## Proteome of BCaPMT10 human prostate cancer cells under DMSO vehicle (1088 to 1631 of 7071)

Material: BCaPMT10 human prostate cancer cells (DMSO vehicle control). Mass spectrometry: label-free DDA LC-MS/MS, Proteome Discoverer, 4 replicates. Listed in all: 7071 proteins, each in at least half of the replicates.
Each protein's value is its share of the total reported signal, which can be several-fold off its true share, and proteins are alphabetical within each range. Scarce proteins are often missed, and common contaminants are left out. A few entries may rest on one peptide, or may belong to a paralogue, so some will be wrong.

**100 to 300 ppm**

| gene | protein name |
| --- | --- |
| AAAS | Aladin |
| ABCA13 | ATP-binding cassette sub-family A member 13 |
| ABCF1 | ATP-binding cassette sub-family F member 1 |
| ACOT9 | Acyl-coenzyme A thioesterase 9, mitochondrial |
| ACSL4 | Long-chain-fatty-acid--CoA ligase 4 |
| ACTR2 | Actin-related protein 2 |
| AFG3L2 | Mitochondrial inner membrane m-AAA protease component AFG3L2 |
| AGRN | Agrin |
| AHCYL1 | S-adenosylhomocysteine hydrolase-like protein 1 |
| AHSA1 | Activator of 90 kDa heat shock protein ATPase homolog 1 |
| AKR1B1 | Aldo-keto reductase family 1 member B1 |
| ALDH3A2 | Aldehyde dehydrogenase family 3 member A2 |
| ANXA10 | Annexin A10 |
| ANXA11 | Annexin A11 |
| ANXA7 | Annexin A7 |
| ANXA8L1 | Annexin A8-like protein 1 |
| AP1G1 | AP-1 complex subunit gamma-1 |
| API5 | Apoptosis inhibitor 5 |
| APP | Amyloid-beta precursor protein |
| ARL6IP5 | PRA1 family protein 3 |
| ARPC2 | Actin-related protein 2/3 complex subunit 2 |
| ATP1B1 | Sodium/potassium-transporting ATPase subunit beta-1 |
| ATP5F1D | ATP synthase F(1) complex subunit delta, mitochondrial |
| ATP5ME | ATP synthase F(0) complex subunit e, mitochondrial |
| ATP5MG | ATP synthase F(0) complex subunit g, mitochondrial |
| ATP5PF | ATP synthase peripheral stalk subunit F6, mitochondrial |
| ATXN2L | Ataxin-2-like protein |
| BBS9 | Protein PTHB1 |
| BZW2 | eIF5-mimic protein 1 |
| CAP1 | Adenylyl cyclase-associated protein 1 |
| CAPN1 | Calpain-1 catalytic subunit |
| CAPZB | F-actin-capping protein subunit beta |
| CAV3 | Caveolin-3 |
| CD151 | CD151 antigen |
| CGNL1 | Cingulin-like protein 1 |
| CHTF18 | Chromosome transmission fidelity protein 18 homolog |
| CISD2 | CDGSH iron-sulfur domain-containing protein 2 |
| CKB | Creatine kinase B-type |
| CLDN11 | Claudin-11 |
| CLTB | Clathrin light chain B |
| COQ9 | Ubiquinone biosynthesis protein COQ9, mitochondrial |
| COTL1 | Coactosin-like protein |
| COX6C | Cytochrome c oxidase subunit 6C |
| COX7A2 | Cytochrome c oxidase subunit 7A2, mitochondrial |
| CPNE3 | Copine-3 |
| CPSF1 | Cleavage and polyadenylation specificity factor subunit 1 |
| CSNK2A1 | Casein kinase II subunit alpha |
| CSNK2B | Casein kinase II subunit beta |
| CSTF1 | Cleavage stimulation factor subunit 1 |
| CSTF2 | Cleavage stimulation factor subunit 2 |
| CTBP2 | C-terminal-binding protein 2 |
| CTNNBL1 | Beta-catenin-like protein 1 |
| CTSB | Cathepsin B |
| CTSZ | Cathepsin Z |
| CYFIP1 | Cytoplasmic FMR1-interacting protein 1 |
| DAD1 | Dolichyl-diphosphooligosaccharide--protein glycosyltransferase subunit DAD1 |
| DBT | Lipoamide acyltransferase component of branched-chain alpha-keto acid dehydrogenase complex, mitochondrial |
| DCTN1 | Dynactin subunit 1 |
| DNM1 | Dynamin-1 |
| DNMT1 | DNA (cytosine-5)-methyltransferase 1 |
| DPYSL2 | Dihydropyrimidinase-related protein 2 |
| EBP | 3-beta-hydroxysteroid-Delta(8),Delta(7)-isomerase |
| EIF3D | Eukaryotic translation initiation factor 3 subunit D |
| EIF3F | Eukaryotic translation initiation factor 3 subunit F |
| EIF3I | Eukaryotic translation initiation factor 3 subunit I |
| EIF3L | Eukaryotic translation initiation factor 3 subunit L |
| EMG1 | Ribosomal RNA small subunit methyltransferase NEP1 |
| ERLIN1 | Erlin-1 |
| ESCO2 | N-acetyltransferase ESCO2 |
| ESRP1 | Epithelial splicing regulatory protein 1 |
| EWSR1 | RNA-binding protein EWS |
| FABP5 | Fatty acid-binding protein 5 |
| FAM136A | Protein FAM136A |
| FAM162A | Protein FAM162A |
| FAR1 | Fatty acyl-CoA reductase 1 |
| FARSB | Phenylalanine--tRNA ligase beta subunit |
| FAU | Ubiquitin-like FUBI-ribosomal protein eS30 fusion protein |
| FDXR | NADPH:adrenodoxin oxidoreductase, mitochondrial |
| FGFBP1 | Fibroblast growth factor-binding protein 1 |
| FKBP11 | Peptidyl-prolyl cis-trans isomerase FKBP11 |
| FKBP3 | Peptidyl-prolyl cis-trans isomerase FKBP3 |
| FN1 | Fibronectin |
| GALNT7 | N-acetylgalactosaminyltransferase 7 |
| GAR1 | H/ACA ribonucleoprotein complex subunit 1 |
| GCSH | Glycine cleavage system H protein, mitochondrial |
| GEMIN4 | Gem-associated protein 4 |
| GGH | Gamma-glutamyl hydrolase |
| GNAO1 | Guanine nucleotide-binding protein G(o) subunit alpha |
| GNAT1 | Guanine nucleotide-binding protein G(t) subunit alpha-1 |
| GNG12 | Guanine nucleotide-binding protein G(I)/G(S)/G(O) subunit gamma-12 |
| GNS | N-acetylglucosamine-6-sulfatase |
| GOLGA5 | Golgin subfamily A member 5 |
| GRSF1 | G-rich sequence factor 1 |
| GSS | Glutathione synthetase |
| H2AC21 | Histone H2A type 2-B |
| H2BK1 | Histone H2B type 2-K1 |
| H3-7 | Histone H3-7 |
| HIC2 | Hypermethylated in cancer 2 protein |
| HMBS | Porphobilinogen deaminase |
| HTATSF1 | 17S U2 SnRNP complex component HTATSF1 |
| IARS1 | Isoleucine--tRNA ligase, cytoplasmic |
| IDH1 | Isocitrate dehydrogenase [NADP] cytoplasmic |
| IDH3G | Isocitrate dehydrogenase [NAD] subunit gamma, mitochondrial |
| IK | Protein Red |
| IPO7 | Importin-7 |
| KIAA0319L | Dyslexia-associated protein KIAA0319-like protein |
| KIF23 | Kinesin-like protein KIF23 |
| KPNA2 | Importin subunit alpha-1 |
| KRT20 | Keratin, type I cytoskeletal 20 |
| LAMA4 | Laminin subunit alpha-4 |
| LAMA5 | Laminin subunit alpha-5 |
| LAMB1 | Laminin subunit beta-1 |
| LAMP2 | Lysosome-associated membrane glycoprotein 2 |
| LCLAT1 | Lysocardiolipin acyltransferase 1 |
| LIN7C | Protein lin-7 homolog C |
| LUC7L2 | Putative RNA-binding protein Luc7-like 2 |
| MACF1 | Microtubule-actin cross-linking factor 1, isoforms 1/2/3/4/5 |
| MARCKS | Myristoylated alanine-rich C-kinase substrate |
| MDH1 | Malate dehydrogenase, cytoplasmic |
| MIX23 | Protein MIX23 |
| MLEC | Malectin |
| MMP14 | Matrix metalloproteinase-14 |
| MRE11 | Double-strand break repair protein MRE11 |
| MRPL3 | Large ribosomal subunit protein uL3m |
| MRPL37 | Large ribosomal subunit protein mL37 |
| MRPL47 | Large ribosomal subunit protein uL29m |
| MRPS2 | Small ribosomal subunit protein uS2m |
| MSH2 | DNA mismatch repair protein Msh2 |
| MSMO1 | Methylsterol monooxygenase 1 |
| MTAP | S-methyl-5'-thioadenosine phosphorylase |
| MTCH2 | Mitochondrial carrier homolog 2 |
| NAMPT | Nicotinamide phosphoribosyltransferase |
| NANS | N-acetylneuraminate-9-phosphate synthase |
| NAP1L1 | Nucleosome assembly protein 1-like 1 |
| NDUFA13 | NADH dehydrogenase [ubiquinone] 1 alpha subcomplex subunit 13 |
| NDUFA9 | NADH dehydrogenase [ubiquinone] 1 alpha subcomplex subunit 9, mitochondrial |
| NDUFAF2 | NADH dehydrogenase [ubiquinone] 1 alpha subcomplex assembly factor 2 |
| NDUFB10 | NADH dehydrogenase [ubiquinone] 1 beta subcomplex subunit 10 |
| NDUFB9 | NADH dehydrogenase [ubiquinone] 1 beta subcomplex subunit 9 |
| NDUFS2 | NADH dehydrogenase [ubiquinone] iron-sulfur protein 2, mitochondrial |
| NIPBL | Nipped-B-like protein |
| NIPSNAP1 | Protein NipSnap homolog 1 |
| NOC3L | Nucleolar complex protein 3 homolog |
| NOL6 | Nucleolar protein 6 |
| NOP16 | Nucleolar protein 16 |
| NT5E | 5'-nucleotidase |
| NUBP2 | Cytosolic Fe-S cluster assembly factor NUBP2 |
| NUDC | Nuclear migration protein nudC |
| NUP50 | Nuclear pore complex protein Nup50 |
| OCIAD1 | OCIA domain-containing protein 1 |
| PARK7 | Parkinson disease protein 7 |
| PCYOX1 | Prenylcysteine oxidase 1 |
| PCYT1A | Choline-phosphate cytidylyltransferase A |
| PDCD6 | Programmed cell death protein 6 |
| PDE7B | 3',5'-cyclic-AMP phosphodiesterase 7B |
| PDS5A | Sister chromatid cohesion protein PDS5 homolog A |
| PDS5B | Sister chromatid cohesion protein PDS5 homolog B |
| PDXDC1 | Pyridoxal-dependent decarboxylase domain-containing protein 1 |
| PELP1 | Proline-, glutamic acid- and leucine-rich protein 1 |
| PGAM4 | Probable phosphoglycerate mutase 4 |
| PGM1 | Phosphoglucomutase-1 |
| PGRMC2 | Membrane-associated progesterone receptor component 2 |
| PPP2CA | Serine/threonine-protein phosphatase 2A catalytic subunit alpha isoform |
| PRPF3 | U4/U6 small nuclear ribonucleoprotein Prp3 |
| PSMB2 | Proteasome subunit beta type-2 |
| PSMB5 | Proteasome subunit beta type-5 |
| PSMB6 | Proteasome subunit beta type-6 |
| PSMC4 | 26S proteasome regulatory subunit 6B |
| PSMD6 | 26S proteasome non-ATPase regulatory subunit 6 |
| PTBP3 | Polypyrimidine tract-binding protein 3 |
| PTCD3 | Small ribosomal subunit protein mS39 |
| RAB21 | Ras-related protein Rab-21 |
| RAB35 | Ras-related protein Rab-35 |
| RAC3 | Ras-related C3 botulinum toxin substrate 3 |
| RAE1 | mRNA export factor RAE1 |
| RAP1B | Ras-related protein Rap-1b |
| RBBP7 | Histone-binding protein RBBP7 |
| RBM10 | RNA-binding protein 10 |
| RBM3 | RNA-binding protein 3 |
| RHOG | Rho-related GTP-binding protein RhoG |
| RPA1 | Replication protein A 70 kDa DNA-binding subunit |
| RPL37 | Large ribosomal subunit protein eL37 |
| RPL3L | Ribosomal protein uL3-like |
| RPRD1B | Regulation of nuclear pre-mRNA domain-containing protein 1B |
| RPS24 | Small ribosomal subunit protein eS24 |
| RPS29 | Small ribosomal subunit protein uS14 |
| RPUSD3 | Mitochondrial mRNA pseudouridine synthase RPUSD3 |
| RRP9 | U3 small nucleolar RNA-interacting protein 2 |
| RTN3 | Reticulon-3 |
| SACM1L | Phosphatidylinositol-3-phosphatase SAC1 |
| SAMM50 | Sorting and assembly machinery component 50 homolog |
| SART3 | Spliceosome associated factor 3, U4/U6 recycling protein |
| SCD | Stearoyl-CoA desaturase |
| SDF4 | 45 kDa calcium-binding protein |
| SEC61B | Protein transport protein Sec61 subunit beta |
| SEC62 | Translocation protein SEC62 |
| SF3A2 | Splicing factor 3A subunit 2 |
| SF3B4 | Splicing factor 3B subunit 4 |
| SF3B6 | Splicing factor 3B subunit 6 |
| SMARCA4 | SWI/SNF-related matrix-associated actin-dependent regulator of chromatin subfamily A member 4 |
| SMC4 | Structural maintenance of chromosomes protein 4 |
| SMS | Spermine synthase |
| SNAP23 | Synaptosomal-associated protein 23 |
| SNRPE | Small nuclear ribonucleoprotein E |
| SORL1 | Sortilin-related receptor |
| SPINT1 | Kunitz-type protease inhibitor 1 |
| SRSF10 | Serine/arginine-rich splicing factor 10 |
| SSR3 | Translocon-associated protein subunit gamma |
| ST13 | Hsc70-interacting protein |
| ST13P4 | Putative protein FAM10A4 |
| STAG2 | Cohesin subunit SA-2 |
| SUCLA2 | Succinate--CoA ligase [ADP-forming] subunit beta, mitochondrial |
| TAGAP | T-cell activation Rho GTPase-activating protein |
| TM9SF2 | Transmembrane 9 superfamily member 2 |
| TMOD3 | Tropomodulin-3 |
| TOP2B | DNA topoisomerase 2-beta |
| TRIM4 | E3 ubiquitin-protein ligase TRIM4 |
| U2SURP | U2 snRNP-associated SURP motif-containing protein |
| UBTF | Nucleolar transcription factor 1 |
| UFL1 | E3 UFM1-protein ligase 1 |
| UQCRB | Cytochrome b-c1 complex subunit 7 |
| UQCRQ | Cytochrome b-c1 complex subunit 8 |
| VAT1 | Synaptic vesicle membrane protein VAT-1 homolog |
| WARS1 | Tryptophan--tRNA ligase, cytoplasmic |
| WDR18 | WD repeat-containing protein 18 |
| WDR75 | WD repeat-containing protein 75 |
| YBX2 | Y-box-binding protein 2 |
| YLPM1 | YLP motif-containing protein 1 |
| YWHAG | 14-3-3 protein gamma |
| ZC3H14 | Zinc finger CCCH domain-containing protein 14 |
| ZNF148 | Zinc finger protein 148 |
| ZNF57 | Zinc finger protein 57 |
| ZNF658 | Zinc finger protein 658 |

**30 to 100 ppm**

| gene name | description |
| --- | --- |
| AATF | Protein AATF |
| ABCC1 | Multidrug resistance-associated protein 1 |
| ACACA | Acetyl-CoA carboxylase 1 |
| ACADSB | Short/branched chain specific acyl-CoA dehydrogenase, mitochondrial |
| ACTR1A | Alpha-centractin |
| ADAM10 | Disintegrin and metalloproteinase domain-containing protein 10 |
| AHNAK2 | Protein AHNAK2 |
| AIMP2 | Aminoacyl tRNA synthase complex-interacting multifunctional protein 2 |
| AKR7A2 | Aflatoxin B1 aldehyde reductase member 2 |
| ALDOB | Fructose-bisphosphate aldolase B |
| ANP32B | Acidic leucine-rich nuclear phosphoprotein 32 family member B |
| ANP32E | Acidic leucine-rich nuclear phosphoprotein 32 family member E |
| ANXA3 | Annexin A3 |
| ASH2L | Set1/Ash2 histone methyltransferase complex subunit ASH2 |
| ATAD1 | Outer mitochondrial transmembrane helix translocase |
| ATIC | Bifunctional purine biosynthesis protein ATIC |
| ATL2 | Atlastin-2 |
| ATP5F1EP2 | ATP synthase subunit epsilon-like protein, mitochondrial |
| ATP5MF | ATP synthase F(0) complex subunit f, mitochondrial |
| BAIAP2 | BAR/IMD domain-containing adapter protein 2 |
| BAZ1B | Tyrosine-protein kinase BAZ1B |
| BCAS2 | Pre-mRNA-splicing factor SPF27 |
| BCCIP | BRCA2 and CDKN1A-interacting protein |
| BCL9L | B-cell CLL/lymphoma 9-like protein |
| BRF1 | Transcription factor IIIB 90 kDa subunit |
| BYSL | Bystin |
| CACNG6 | Voltage-dependent calcium channel gamma-6 subunit |
| CAV2 | Caveolin-2 |
| CD81 | CD81 antigen |
| CDC37 | Hsp90 co-chaperone Cdc37 |
| CDH1 | Cadherin-1 |
| CDH2 | Cadherin-2 |
| CDK5RAP3 | CDK5 regulatory subunit-associated protein 3 |
| CELF1 | CUGBP Elav-like family member 1 |
| CFAP251 | Cilia- and flagella-associated protein 251 |
| CHID1 | Chitinase domain-containing protein 1 |
| CHLSN | Protein cholesin |
| CISD1 | CDGSH iron-sulfur domain-containing protein 1 |
| CLCC1 | Chloride channel CLIC-like protein 1 |
| CLIC1 | Chloride intracellular channel protein 1 |
| CLPTM1 | Putative lipid scramblase CLPTM1 |
| CLPX | ATP-dependent clpX-like chaperone, mitochondrial |
| CMPK1 | UMP-CMP kinase |
| CNP | 2',3'-cyclic-nucleotide 3'-phosphodiesterase |
| COL17A1 | Collagen alpha-1(XVII) chain |
| COMT | Catechol O-methyltransferase |
| CORO1B | Coronin-1B |
| CPSF3 | Cleavage and polyadenylation specificity factor subunit 3 |
| CPSF7 | Cleavage and polyadenylation specificity factor subunit 7 |
| CRABP2 | Cellular retinoic acid-binding protein 2 |
| CSDE1 | Cold shock domain-containing protein E1 |
| CSNK1A1 | Casein kinase I isoform alpha |
| CSNK2A2 | Casein kinase II subunit alpha' |
| CSNK2A3 | Casein kinase II subunit alpha 3 |
| CTSH | Pro-cathepsin H |
| DCTN2 | Dynactin subunit 2 |
| DCUN1D5 | DCN1-like protein 5 |
| DCXR | L-xylulose reductase |
| DDX23 | Probable ATP-dependent RNA helicase DDX23 |
| DDX39A | ATP-dependent RNA helicase DDX39A |
| DDX42 | ATP-dependent RNA helicase DDX42 |
| DDX49 | Probable ATP-dependent RNA helicase DDX49 |
| DERL1 | Derlin-1 |
| DHRS9 | Dehydrogenase/reductase SDR family member 9 |
| DHX16 | Pre-mRNA-splicing factor ATP-dependent RNA helicase DHX16 |
| DHX30 | ATP-dependent RNA helicase DHX30 |
| DNAAF5 | Dynein axonemal assembly factor 5 |
| DNAJA3 | DnaJ homolog subfamily A member 3, mitochondrial |
| DNAJC10 | DnaJ homolog subfamily C member 10 |
| DPM1 | Dolichol-phosphate mannosyltransferase subunit 1 |
| DR1 | Protein Dr1 |
| EEF1A2 | Elongation factor 1-alpha 2 |
| EIF2A | Eukaryotic translation initiation factor 2A |
| EIF2AK2 | Interferon-induced, double-stranded RNA-activated protein kinase |
| EIF3H | Eukaryotic translation initiation factor 3 subunit H |
| EIF3M | Eukaryotic translation initiation factor 3 subunit M |
| EIF4G2 | Eukaryotic translation initiation factor 4 gamma 2 |
| ELOB | Elongin-B |
| ELOC | Elongin-C |
| EMC2 | ER membrane protein complex subunit 2 |
| EMC8 | ER membrane protein complex subunit 8 |
| ERAP1 | Endoplasmic reticulum aminopeptidase 1 |
| ERG28 | Ergosterol biosynthetic protein 28 homolog |
| ERGIC3 | Endoplasmic reticulum-Golgi intermediate compartment protein 3 |
| ERMP1 | Endoplasmic reticulum metallopeptidase 1 |
| ETF1 | Eukaryotic peptide chain release factor subunit 1 |
| EVPL | Envoplakin |
| EXOSC10 | Exosome complex component 10 |
| FAH | Fumarylacetoacetase |
| FAHD1 | Oxaloacetate tautomerase FAHD1, mitochondrial |
| FAM120A | Constitutive coactivator of PPAR-gamma-like protein 1 |
| FBXO16 | F-box only protein 16 |
| FDPS | Farnesyl pyrophosphate synthase |
| FLOT2 | Flotillin-2 |
| G3BP2 | Ras GTPase-activating protein-binding protein 2 |
| GALNT3 | Polypeptide N-acetylgalactosaminyltransferase 3 |
| GDA | Guanine deaminase |
| GEMIN5 | Gem-associated protein 5 |
| GFPT1 | Glutamine--fructose-6-phosphate aminotransferase [isomerizing] 1 |
| GHITM | Growth hormone-inducible transmembrane protein |
| GLA | Alpha-galactosidase A |
| GNAI2 | Guanine nucleotide-binding protein G(i) subunit alpha-2 |
| GNG5 | Guanine nucleotide-binding protein G(I)/G(S)/G(O) subunit gamma-5 |
| GOLGA2 | Golgin subfamily A member 2 |
| GPRC5A | Retinoic acid-induced protein 3 |
| GPT2 | Alanine aminotransferase 2 |
| GPX1 | Glutathione peroxidase 1 |
| GSTK1 | Glutathione S-transferase kappa 1 |
| GTPBP4 | GTP-binding protein 4 |
| HCCS | Holocytochrome c-type synthase |
| HDAC2 | Histone deacetylase 2 |
| HEXA | Beta-hexosaminidase subunit alpha |
| HINT2 | Adenosine 5'-monophosphoramidase HINT2 |
| HK2 | Hexokinase-2 |
| HLA-C | HLA class I histocompatibility antigen, C alpha chain |
| HSPB1 | Heat shock protein beta-1 |
| IGF2BP3 | Insulin-like growth factor 2 mRNA-binding protein 3 |
| IGFBP7 | Insulin-like growth factor-binding protein 7 |
| ILVBL | 2-hydroxyacyl-CoA lyase 2 |
| ITGAV | Integrin alpha-V |
| ITPR1 | Inositol 1,4,5-trisphosphate-gated calcium channel ITPR1 |
| ITPR3 | Inositol 1,4,5-trisphosphate-gated calcium channel ITPR3 |
| KHDRBS3 | KH domain-containing, RNA-binding, signal transduction-associated protein 3 |
| KMT2C | Histone-lysine N-methyltransferase 2C |
| KPNA6 | Importin subunit alpha-7 |
| LAMTOR1 | Ragulator complex protein LAMTOR1 |
| LMO7 | LIM domain only protein 7 |
| LNPEP | Leucyl-cystinyl aminopeptidase |
| LPCAT1 | Lysophosphatidylcholine acyltransferase 1 |
| LRRC17 | Leucine-rich repeat-containing protein 17 |
| LRRC8C | Volume-regulated anion channel subunit LRRC8C |
| LSM8 | U6 snRNA-associated Sm-like protein LSm8 |
| LTA4H | Leukotriene A-4 hydrolase |
| LY6D | Lymphocyte antigen 6D |
| LYPLA1 | Acyl-protein thioesterase 1 |
| MACROH2A2 | Core histone macro-H2A.2 |
| MAD1L1 | Mitotic spindle assembly checkpoint protein MAD1 |
| MAGEA12 | Melanoma-associated antigen 12 |
| MAGT1 | Dolichyl-diphosphooligosaccharide--protein glycosyltransferase subunit MAGT1 |
| MAP3K15 | Mitogen-activated protein kinase kinase kinase 15 |
| MAP3K5 | Mitogen-activated protein kinase kinase kinase 5 |
| MAP4 | Microtubule-associated protein 4 |
| MBOAT7 | Membrane-bound acylglycerophosphatidylinositol O-acyltransferase MBOAT7 |
| METAP1 | Methionine aminopeptidase 1 |
| MFAP1 | Microfibrillar-associated protein 1 |
| MGST3 | Glutathione S-transferase 3, mitochondrial |
| MIF | Macrophage migration inhibitory factor |
| MMUT | Methylmalonyl-CoA mutase, mitochondrial |
| MPHOSPH10 | U3 small nucleolar ribonucleoprotein protein MPP10 |
| MRPL11 | Large ribosomal subunit protein uL11m |
| MRPL19 | Large ribosomal subunit protein bL19m |
| MRPL24 | Large ribosomal subunit protein uL24m |
| MRPL38 | Large ribosomal subunit protein mL38 |
| MRPL4 | Large ribosomal subunit protein uL4m |
| MRPL43 | Large ribosomal subunit protein mL43 |
| MRPL44 | Large ribosomal subunit protein mL44 |
| MRPL45 | Large ribosomal subunit protein mL45 |
| MRPL58 | Large ribosomal subunit protein mL62 |
| MRPS23 | Small ribosomal subunit protein mS23 |
| MRPS26 | Small ribosomal subunit protein mS26 |
| MRPS28 | Small ribosomal subunit protein bS1m |
| MRPS31 | Small ribosomal subunit protein mS31 |
| MRPS35 | Small ribosomal subunit protein mS35 |
| MRPS5 | Small ribosomal subunit protein uS5m |
| MRPS9 | Small ribosomal subunit protein uS9m |
| MRRF | Ribosome-recycling factor, mitochondrial |
| MRTO4 | mRNA turnover protein 4 homolog |
| MYEF2 | Myelin expression factor 2 |
| NAA15 | N-alpha-acetyltransferase 15, NatA auxiliary subunit |
| NARS1 | Asparagine--tRNA ligase, cytoplasmic |
| NDUFA10 | NADH dehydrogenase [ubiquinone] 1 alpha subcomplex subunit 10, mitochondrial |
| NDUFA5 | NADH dehydrogenase [ubiquinone] 1 alpha subcomplex subunit 5 |
| NDUFA8 | NADH dehydrogenase [ubiquinone] 1 alpha subcomplex subunit 8 |
| NDUFS8 | NADH dehydrogenase [ubiquinone] iron-sulfur protein 8, mitochondrial |
| NHP2 | H/ACA ribonucleoprotein complex subunit 2 |
| NIBAN1 | Protein Niban 1 |
| NID1 | Nidogen-1 |
| NIFK | MKI67 FHA domain-interacting nucleolar phosphoprotein |
| NLE1 | Notchless protein homolog 1 |
| NLN | Neurolysin, mitochondrial |
| NMD3 | 60S ribosomal export protein NMD3 |
| NPM3 | Nucleoplasmin-3 |
| NQO1 | NAD(P)H dehydrogenase [quinone] 1 |
| NSF | Vesicle-fusing ATPase |
| NUCB2 | Nucleobindin-2 |
| NUP188 | Nucleoporin NUP188 |
| NUP54 | Nucleoporin p54 |
| NUP85 | Nuclear pore complex protein Nup85 |
| OSBPL8 | Oxysterol-binding protein-related protein 8 |
| PAF1 | RNA polymerase II-associated factor 1 homolog |
| PARN | Poly(A)-specific ribonuclease PARN |
| PCMT1 | Protein-L-isoaspartate(D-aspartate) O-methyltransferase |
| PDE4DIP | Myomegalin |
| PDIA5 | Protein disulfide-isomerase A5 |
| PDP1 | [Pyruvate dehydrogenase [acetyl-transferring]]-phosphatase 1, mitochondrial |
| PDXDC2P | Putative pyridoxal-dependent decarboxylase domain-containing protein 2 |
| PFKP | ATP-dependent 6-phosphofructokinase, platelet type |
| PHF6 | PHD finger protein 6 |
| PIGT | GPI-anchor transamidase component PIGT |
| PLGRKT | Plasminogen receptor (KT) |
| PLIN3 | Perilipin-3 |
| PLOD3 | Multifunctional procollagen lysine hydroxylase and glycosyltransferase LH3 |
| PLRG1 | Pleiotropic regulator 1 |
| PNP | Purine nucleoside phosphorylase |
| POGLUT3 | Protein O-glucosyltransferase 3 |
| POLDIP2 | Polymerase delta-interacting protein 2 |
| POLR2B | DNA-directed RNA polymerase II subunit RPB2 |
| PPIAL4A | Peptidyl-prolyl cis-trans isomerase A-like 4A |
| PPT1 | Palmitoyl-protein thioesterase 1 |
| PRDX2 | Peroxiredoxin-2 |
| PRKAR2A | cAMP-dependent protein kinase type II-alpha regulatory subunit |
| PRPS1 | Ribose-phosphate pyrophosphokinase 1 |
| PRSS23 | Serine protease 23 |
| PSMA8 | Proteasome subunit alpha-type 8 |
| PSMB4 | Proteasome subunit beta type-4 |
| PSMB7 | Proteasome subunit beta type-7 |
| PSMD5 | 26S proteasome non-ATPase regulatory subunit 5 |
| PSMD7 | 26S proteasome non-ATPase regulatory subunit 7 |
| PSME1 | Proteasome activator complex subunit 1 |
| PTRH2 | Peptidyl-tRNA hydrolase 2, mitochondrial |
| QDPR | Dihydropteridine reductase |
| QSOX1 | Sulfhydryl oxidase 1 |
| RAD21 | Double-strand-break repair protein rad21 homolog |
| RAP1BL | Ras-related protein Rap-1b-like protein |
| RAVER1 | Ribonucleoprotein PTB-binding 1 |
| RB1CC1 | RB1-inducible coiled-coil protein 1 |
| RBM12 | RNA-binding protein 12 |
| RBM15 | RNA-binding protein 15 |
| RBM17 | Splicing factor 45 |
| RFC2 | Replication factor C subunit 2 |
| RFC3 | Replication factor C subunit 3 |
| RHOQ | Rho-related GTP-binding protein RhoQ |
| RPL37AP8 | Putative ribosomal protein eL43-like |
| RPLP1 | Large ribosomal subunit protein P1 |
| RPS10P5 | Putative ribosomal protein eS10-like |
| RRM1 | Ribonucleoside-diphosphate reductase large subunit |
| RRM2 | Ribonucleoside-diphosphate reductase subunit M2 |
| RSF1 | Remodeling and spacing factor 1 |
| SAMHD1 | Deoxynucleoside triphosphate triphosphohydrolase SAMHD1 |
| SCAMP3 | Secretory carrier-associated membrane protein 3 |
| SDHC | Succinate dehydrogenase cytochrome b560 subunit, mitochondrial |
| SEC13 | Protein SEC13 homolog |
| SEC23A | Protein transport protein Sec23A |
| SEC23IP | SEC23-interacting protein |
| SEH1L | Nucleoporin SEH1 |
| SEPTIN11 | Septin-11 |
| SERPINE1 | Plasminogen activator inhibitor 1 |
| SF3B5 | Splicing factor 3B subunit 5 |
| SIL1 | Nucleotide exchange factor SIL1 |
| SKP1 | S-phase kinase-associated protein 1 |
| SLC12A6 | Solute carrier family 12 member 6 |
| SLC1A5 | Neutral amino acid transporter B(0) |
| SLC25A10 | Mitochondrial dicarboxylate carrier |
| SLC25A12 | Electrogenic aspartate/glutamate antiporter SLC25A12, mitochondrial |
| SLC25A13 | Electrogenic aspartate/glutamate antiporter SLC25A13, mitochondrial |
| SLC25A18 | Mitochondrial glutamate carrier 2 |
| SLC2A1 | Solute carrier family 2, facilitated glucose transporter member 1 |
| SLTM | SAFB-like transcription modulator |
| SMARCA1 | SWI/SNF-related matrix-associated actin-dependent regulator of chromatin subfamily A member 1 |
| SMARCE1 | SWI/SNF-related matrix-associated actin-dependent regulator of chromatin subfamily E member 1 |
| SMC2 | Structural maintenance of chromosomes protein 2 |
| SMG5 | Nonsense-mediated mRNA decay factor SMG5 |
| SNRPB2 | U2 small nuclear ribonucleoprotein B'' |
| SPINT2 | Kunitz-type protease inhibitor 2 |
| SPTLC2 | Serine palmitoyltransferase 2 |
| SQSTM1 | Sequestosome-1 |
| SRP54 | Signal recognition particle subunit SRP54 |
| SRPX2 | Sushi repeat-containing protein SRPX2 |
| SRSF4 | Serine/arginine-rich splicing factor 4 |
| STAU1 | Double-stranded RNA-binding protein Staufen homolog 1 |
| STK24 | Serine/threonine-protein kinase 24 |
| STMN1 | Stathmin |
| STRAP | Serine-threonine kinase receptor-associated protein |
| STX6 | Syntaxin-6 |
| SUB1 | Activated RNA polymerase II transcriptional coactivator p15 |
| SYMPK | Symplekin |
| SYNJ2BP | Synaptojanin-2-binding protein |
| TCEA1 | Transcription elongation factor A protein 1 |
| THOC6 | THO complex subunit 6 |
| TIMM50 | Mitochondrial import inner membrane translocase subunit TIM50 |
| TLN2 | Talin-2 |
| TMCO1 | Calcium load-activated calcium channel |
| TMED4 | Transmembrane emp24 domain-containing protein 4 |
| TMX3 | Protein disulfide-isomerase TMX3 |
| TOMM5 | Mitochondrial import receptor subunit TOM5 homolog |
| TOR1AIP2 | Torsin-1A-interacting protein 2 |
| TPP1 | Tripeptidyl-peptidase 1 |
| TSPO | Translocator protein |
| TUBG1 | Tubulin gamma-1 chain |
| TUBG2 | Tubulin gamma-2 chain |
| UBA2 | SUMO-activating enzyme subunit 2 |
| UBAC2 | Ubiquitin-associated domain-containing protein 2 |
| UBASH3B | Ubiquitin-associated and SH3 domain-containing protein B |
| UGT1A6 | UDP-glucuronosyltransferase 1A6 |
| USP11 | Ubiquitin carboxyl-terminal hydrolase 11 |
| USP39 | Ubiquitin carboxyl-terminal hydrolase 39 |
| USP40 | Ubiquitin carboxyl-terminal hydrolase 40 |
| UTP15 | U3 small nucleolar RNA-associated protein 15 homolog |
| UTP4 | U3 small nucleolar RNA-associated protein 4 homolog |
| VPS35 | Vacuolar protein sorting-associated protein 35 |
| WBP11 | WW domain-binding protein 11 |
| WDR1 | WD repeat-containing protein 1 |
| WDR87 | WD repeat-containing protein 87 |
| WLS | Protein wntless homolog |
| XAB2 | Pre-mRNA-splicing factor SYF1 |
| YARS1 | Tyrosine--tRNA ligase, cytoplasmic |
| YARS2 | Tyrosine--tRNA ligase, mitochondrial |
| YWHAH | 14-3-3 protein eta |
| ZC3H11A | Zinc finger CCCH domain-containing protein 11A |
| ZC3H18 | Zinc finger CCCH domain-containing protein 18 |
| ZRANB2 | Zinc finger Ran-binding domain-containing protein 2 |